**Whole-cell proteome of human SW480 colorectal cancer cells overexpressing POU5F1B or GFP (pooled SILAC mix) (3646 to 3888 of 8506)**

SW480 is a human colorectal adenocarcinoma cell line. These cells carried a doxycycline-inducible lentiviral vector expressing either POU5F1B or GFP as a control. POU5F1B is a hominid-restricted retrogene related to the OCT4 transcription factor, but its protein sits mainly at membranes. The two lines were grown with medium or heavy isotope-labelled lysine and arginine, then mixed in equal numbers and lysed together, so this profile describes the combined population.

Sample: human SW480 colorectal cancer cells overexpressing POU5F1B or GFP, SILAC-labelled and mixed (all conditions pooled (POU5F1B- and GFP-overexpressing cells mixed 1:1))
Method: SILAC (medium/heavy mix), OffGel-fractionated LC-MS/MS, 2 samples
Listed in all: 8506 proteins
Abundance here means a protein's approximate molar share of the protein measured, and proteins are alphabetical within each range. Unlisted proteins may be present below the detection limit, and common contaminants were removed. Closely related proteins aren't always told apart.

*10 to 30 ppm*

| gene name | protein |
| --- | --- |
| ABHD16A | Phosphatidylserine lipase ABHD16A |
| ABI2 | Abl interactor 2 |
| ABT1 | Activator of basal transcription 1 |
| ACSS1 | Acetyl-coenzyme A synthetase 2-like, mitochondrial |
| ACYP1 | Acylphosphatase-1 |
| ADGRE5 | Adhesion G protein-coupled receptor E5 |
| AGL | Glycogen debranching enzyme |
| ALG3 | Dol-P-Man:Man(5)GlcNAc(2)-PP-Dol alpha-1,3-mannosyltransferase |
| AMDHD2 | N-acetylglucosamine-6-phosphate deacetylase |
| ANAPC4 | Anaphase-promoting complex subunit 4 |
| ANKMY2 | Ankyrin repeat and MYND domain-containing protein 2 |
| ARL15 | ADP-ribosylation factor-like protein 15 |
| ARRDC1 | Arrestin domain-containing protein 1 |
| ATXN2 | Ataxin-2 |
| B3GLCT | Beta-1,3-glucosyltransferase |
| BABAM1 | BRISC and BRCA1-A complex member 1 |
| BAZ1A | Bromodomain adjacent to zinc finger domain protein 1A |
| BCKDHA | 2-oxoisovalerate dehydrogenase subunit alpha, mitochondrial |
| BCKDHB | 2-oxoisovalerate dehydrogenase subunit beta, mitochondrial |
| BET1L | BET1-like protein |
| BOD1 | Biorientation of chromosomes in cell division protein 1 |
| BPHL | Serine hydrolase BPHL |
| BTAF1 | TATA-binding protein-associated factor 172 |
| BUB1 | Mitotic checkpoint serine/threonine-protein kinase BUB1 |
| C15orf40 | UPF0235 protein C15orf40 |
| C1orf122 | Uncharacterized protein C1orf122 |
| C1orf50 | Uncharacterized protein C1orf50 |
| C2CD5 | C2 domain-containing protein 5 |
| C3orf38 | Uncharacterized protein C3orf38 |
| CANT1 | Soluble calcium-activated nucleotidase 1 |
| CASP8 | Caspase-8 |
| CCNL1 | Cyclin-L1 |
| CDC42BPB | Serine/threonine-protein kinase MRCK beta |
| CDC42EP3 | Cdc42 effector protein 3 |
| CFAP36 | Cilia- and flagella-associated protein 36 |
| CHAF1B | Chromatin assembly factor 1 subunit B |
| CHKA | Choline kinase alpha |
| CKMT1A | Creatine kinase U-type, mitochondrial |
| CLU | Clusterin |
| COG5 | Conserved oligomeric Golgi complex subunit 5 |
| COIL | Coilin |
| COQ5 | 2-methoxy-6-polyprenyl-1,4-benzoquinol methylase, mitochondrial |
| COQ7 | NADPH-dependent 3-demethoxyubiquinone 3-hydroxylase, mitochondrial |
| CROCC | Rootletin |
| CTNNAL1 | Alpha-catulin |
| CUX1 | Homeobox protein cut-like 1 |
| CWF19L1 | CWF19-like protein 1 |
| CXADR | Coxsackievirus and adenovirus receptor |
| CYP27A1 | Sterol 26-hydroxylase, mitochondrial |
| DDB2 | DNA damage-binding protein 2 |
| DDX49 | Probable ATP-dependent RNA helicase DDX49 |
| DDX50 | ATP-dependent RNA helicase DDX50 |
| DDX51 | ATP-dependent RNA helicase DDX51 |
| DDX55 | ATP-dependent RNA helicase DDX55 |
| DLGAP4 | Disks large-associated protein 4 |
| DLGAP5 | Disks large-associated protein 5 |
| DMAC2L | ATP synthase subunit s, mitochondrial |
| DNAJC10 | DnaJ homolog subfamily C member 10 |
| DNTTIP1 | Deoxynucleotidyltransferase terminal-interacting protein 1 |
| DOLPP1 | Dolichyldiphosphatase 1 |
| ECT2 | Protein ECT2 |
| EI24 | Etoposide-induced protein 2.4 homolog |
| EIF4EBP1 | Eukaryotic translation initiation factor 4E-binding protein 1 |
| EIF5A2 | Eukaryotic translation initiation factor 5A-2 |
| ELP4 | Elongator complex protein 4 |
| ERCC2 | General transcription and DNA repair factor IIH helicase subunit XPD |
| ETV3 | ETS translocation variant 3 |
| EZH2 | Histone-lysine N-methyltransferase EZH2 |
| FABP3 | Fatty acid-binding protein, heart |
| FAM91A1 | Protein FAM91A1 |
| FNBP1L | Formin-binding protein 1-like |
| FNBP4 | Formin-binding protein 4 |
| FNDC3A | Fibronectin type-III domain-containing protein 3A |
| FNTB | Protein farnesyltransferase subunit beta |
| FYCO1 | FYVE and coiled-coil domain-containing protein 1 |
| GABPB1 | GA-binding protein subunit beta-1 |
| GALNT6 | Polypeptide N-acetylgalactosaminyltransferase 6 |
| GBA1 | Lysosomal acid glucosylceramidase |
| GFUS | GDP-L-fucose synthase |
| GLYR1 | Cytokine-like nuclear factor N-PAC |
| GMEB1 | Glucocorticoid modulatory element-binding protein 1 |
| GNPAT | Dihydroxyacetone phosphate acyltransferase |
| GOLGB1 | Golgin subfamily B member 1 |
| GPRC5C | G-protein coupled receptor family C group 5 member C |
| GRK2 | Beta-adrenergic receptor kinase 1 |
| GTF2E1 | General transcription factor IIE subunit 1 |
| GTF2H1 | General transcription factor IIH subunit 1 |
| GTF2H2 | General transcription factor IIH subunit 2 |
| HDAC7 | Histone deacetylase 7 |
| HIF1AN | Hypoxia-inducible factor 1-alpha inhibitor |
| HPDL | 4-hydroxyphenylpyruvate dioxygenase-like protein |
| HSPA13 | Heat shock 70 kDa protein 13 |
| HTATSF1 | 17S U2 SnRNP complex component HTATSF1 |
| INTS3 | Integrator complex subunit 3 |
| IQGAP3 | Ras GTPase-activating-like protein IQGAP3 |
| ITGA1 | Integrin alpha-1 |
| ITGA2 | Integrin alpha-2 |
| JUND | Transcription factor JunD |
| KDSR | 3-ketodihydrosphingosine reductase |
| KEAP1 | Kelch-like ECH-associated protein 1 |
| KMT2A | Histone-lysine N-methyltransferase 2A |
| KTI12 | Protein KTI12 homolog |
| LIAS | Lipoyl synthase, mitochondrial |
| LTV1 | Protein LTV1 homolog |
| LYSMD2 | LysM and putative peptidoglycan-binding domain-containing protein 2 |
| MAIP1 | m-AAA protease-interacting protein 1, mitochondrial |
| MAN2A1 | Alpha-mannosidase 2 |
| MAP4K4 | Mitogen-activated protein kinase kinase kinase kinase 4 |
| MAP7D3 | MAP7 domain-containing protein 3 |
| MAPK13 | Mitogen-activated protein kinase 13 |
| MARCHF5 | E3 ubiquitin-protein ligase MARCHF5 |
| MARS2 | Methionine--tRNA ligase, mitochondrial |
| MED15 | Mediator of RNA polymerase II transcription subunit 15 |
| MED20 | Mediator of RNA polymerase II transcription subunit 20 |
| MGAT5 | Alpha-1,6-mannosylglycoprotein 6-beta-N-acetylglucosaminyltransferase A |
| MID1 | E3 ubiquitin-protein ligase Midline-1 |
| MITD1 | MIT domain-containing protein 1 |
| MLKL | Mixed lineage kinase domain-like protein |
| MLST8 | Target of rapamycin complex subunit LST8 |
| MMUT | Methylmalonyl-CoA mutase, mitochondrial |
| MORF4L1 | Mortality factor 4-like protein 1 |
| MOSPD1 | Motile sperm domain-containing protein 1 |
| MRPL10 | Large ribosomal subunit protein uL10m |
| MSMO1 | Methylsterol monooxygenase 1 |
| MTPAP | Poly(A) RNA polymerase, mitochondrial |
| MTRR | Methionine synthase reductase |
| NACC1 | Nucleus accumbens-associated protein 1 |
| NADSYN1 | Glutamine-dependent NAD(+) synthetase |
| NAGA | Alpha-N-acetylgalactosaminidase |
| NBAS | NBAS subunit of NRZ tethering complex |
| NCDN | Neurochondrin |
| NELFA | Negative elongation factor A |
| NEU1 | Sialidase-1 |
| NFAT5 | Nuclear factor of activated T-cells 5 |
| NKAP | NF-kappa-B-activating protein |
| NSMCE1 | Non-structural maintenance of chromosomes element 1 homolog |
| OBSL1 | Obscurin-like protein 1 |
| ODR4 | Protein odr-4 homolog |
| OTULIN | Ubiquitin thioesterase otulin |
| PDCL | Phosducin-like protein |
| PEX3 | Peroxisomal biogenesis factor 3 |
| PHIP | PH-interacting protein |
| PLD3 | 5'-3' exonuclease PLD3 |
| PML | Protein PML |
| POLR3C | DNA-directed RNA polymerase III subunit RPC3 |
| POP1 | Ribonucleases P/MRP protein subunit POP1 |
| PPAN | Suppressor of SWI4 1 homolog |
| PPDPF | Pancreatic progenitor cell differentiation and proliferation factor |
| PPP1R21 | Protein phosphatase 1 regulatory subunit 21 |
| PRAG1 | Inactive tyrosine-protein kinase PRAG1 |
| PRF1 | Perforin-1 |
| PRKCD | Protein kinase C delta type |
| PRKRIP1 | PRKR-interacting protein 1 |
| PRPF39 | Pre-mRNA-processing factor 39 |
| PRTFDC1 | Phosphoribosyltransferase domain-containing protein 1 |
| PSMG4 | Proteasome assembly chaperone 4 |
| PTPMT1 | Phosphatidylglycerophosphatase and protein-tyrosine phosphatase 1 |
| PTPRJ | Receptor-type tyrosine-protein phosphatase eta |
| RAB23 | Ras-related protein Rab-23 |
| RABL3 | Rab-like protein 3 |
| RAD18 | E3 ubiquitin-protein ligase RAD18 |
| RAD51AP1 | RAD51-associated protein 1 |
| RBM15 | RNA-binding protein 15 |
| RBM33 | RNA-binding protein 33 |
| RBPJ | Recombining binding protein suppressor of hairless |
| RDH13 | Retinol dehydrogenase 13 |
| REPS1 | RalBP1-associated Eps domain-containing protein 1 |
| RINT1 | RAD50-interacting protein 1 |
| RMC1 | Regulator of MON1-CCZ1 complex |
| RNF214 | RING finger protein 214 |
| RPP38 | Ribonuclease P protein subunit p38 |
| RPRD2 | Regulation of nuclear pre-mRNA domain-containing protein 2 |
| RPS6KA4 | Ribosomal protein S6 kinase alpha-4 |
| RPUSD2 | Pseudouridylate synthase RPUSD2 |
| RRAS | Ras-related protein R-Ras |
| RRM2B | Ribonucleoside-diphosphate reductase subunit M2 B |
| RUSF1 | RUS family member 1 |
| SCFD2 | Sec1 family domain-containing protein 2 |
| SCLY | Selenocysteine lyase |
| SFT2D3 | Vesicle transport protein SFT2C |
| SFXN4 | Sideroflexin-4 |
| SGF29 | SAGA-associated factor 29 |
| SGTB | Small glutamine-rich tetratricopeptide repeat-containing protein beta |
| SH3BP4 | SH3 domain-binding protein 4 |
| SHTN1 | Shootin-1 |
| SIRT5 | NAD-dependent protein deacylase sirtuin-5, mitochondrial |
| SLC12A2 | Solute carrier family 12 member 2 |
| SLC27A4 | Long-chain fatty acid transport protein 4 |
| SLC29A1 | Equilibrative nucleoside transporter 1 |
| SLC30A7 | Zinc transporter 7 |
| SLC39A14 | Metal cation symporter ZIP14 |
| SLC9A1 | Sodium/hydrogen exchanger 1 |
| SMAP1 | Stromal membrane-associated protein 1 |
| SNX15 | Sorting nexin-15 |
| SNX18 | Sorting nexin-18 |
| SP3 | Transcription factor Sp3 |
| SPAG5 | Sperm-associated antigen 5 |
| SPRYD7 | SPRY domain-containing protein 7 |
| STAG1 | Cohesin subunit SA-1 |
| STX8 | Syntaxin-8 |
| SUGP1 | SURP and G-patch domain-containing protein 1 |
| SUGP2 | SURP and G-patch domain-containing protein 2 |
| SUPT7L | STAGA complex 65 subunit gamma |
| SUPV3L1 | ATP-dependent RNA helicase SUPV3L1, mitochondrial |
| SURF1 | Surfeit locus protein 1 |
| SYF2 | Pre-mRNA-splicing factor SYF2 |
| TACC1 | Transforming acidic coiled-coil-containing protein 1 |
| TAOK1 | Serine/threonine-protein kinase TAO1 |
| TBK1 | Serine/threonine-protein kinase TBK1 |
| TCF25 | Ribosome quality control complex subunit TCF25 |
| TEAD4 | Transcriptional enhancer factor TEF-3 |
| TIMM10 | Mitochondrial import inner membrane translocase subunit Tim10 |
| TIMM29 | Mitochondrial import inner membrane translocase subunit Tim29 |
| TMEM14C | Transmembrane protein 14C |
| TMEM87A | Transmembrane protein 87A |
| TMEM87B | Transmembrane protein 87B |
| TMF1 | TATA element modulatory factor |
| TRAPPC5 | Trafficking protein particle complex subunit 5 |
| TRUB1 | Pseudouridylate synthase TRUB1 |
| TTC27 | Tetratricopeptide repeat protein 27 |
| UBE2Q1 | Ubiquitin-conjugating enzyme E2 Q1 |
| UBE4B | Ubiquitin conjugation factor E4 B |
| UBR5 | E3 ubiquitin-protein ligase UBR5 |
| URB2 | Unhealthy ribosome biogenesis protein 2 homolog |
| USE1 | Vesicle transport protein USE1 |
| USF2 | Upstream stimulatory factor 2 |
| UTP25 | U3 small nucleolar RNA-associated protein 25 homolog |
| UXS1 | UDP-glucuronic acid decarboxylase 1 |
| VAC14 | Protein VAC14 homolog |
| VMA12 | Vacuolar ATPase assembly protein VMA12 |
| VMP1 | Vacuole membrane protein 1 |
| VPS37A | Vacuolar protein sorting-associated protein 37A |
| VPS51 | Vacuolar protein sorting-associated protein 51 homolog |
| WASHC4 | WASH complex subunit 4 |
| WDR45 | WD repeat domain phosphoinositide-interacting protein 4 |
| WDR70 | WD repeat-containing protein 70 |
| WIPI2 | WD repeat domain phosphoinositide-interacting protein 2 |
| WNK1 | Serine/threonine-protein kinase WNK1 |
| XPO4 | Exportin-4 |
| YTHDC2 | 3'-5' RNA helicase YTHDC2 |
| ZFAND2B | AN1-type zinc finger protein 2B |
| ZKSCAN1 | Zinc finger protein with KRAB and SCAN domains 1 |
| ZMYM3 | Zinc finger MYM-type protein 3 |